Title: Anti-V5 pull-down of V5-tagged versican from interferon-treated human A549 cells

Versican (VCAN) is a large secreted chondroitin sulfate proteoglycan of the extracellular matrix. Human A549 cells expressing doxycycline-induced V5-tagged VCAN were pre-treated with interferon-alpha. Proteins from cell lysates were then captured on anti-V5 beads and compared with a V5-tagged EGFP control.

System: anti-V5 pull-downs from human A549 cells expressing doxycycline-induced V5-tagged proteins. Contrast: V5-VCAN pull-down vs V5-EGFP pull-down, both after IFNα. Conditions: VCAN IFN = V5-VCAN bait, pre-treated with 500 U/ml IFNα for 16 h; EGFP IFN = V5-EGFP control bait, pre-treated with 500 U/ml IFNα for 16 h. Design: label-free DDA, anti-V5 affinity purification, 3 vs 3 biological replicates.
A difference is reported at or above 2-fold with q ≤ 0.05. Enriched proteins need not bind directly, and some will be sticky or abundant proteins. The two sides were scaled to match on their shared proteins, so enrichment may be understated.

Of 218 proteins tested, 1 was enriched.

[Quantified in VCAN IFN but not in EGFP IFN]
{"gene": "VCAN", "protein": "Versican core protein", "replicates detected": "3/3"}

Versican itself is enriched. Because it is normally secreted, the cell-lysate pull-down probably captures mainly the protein still in transit through the cell.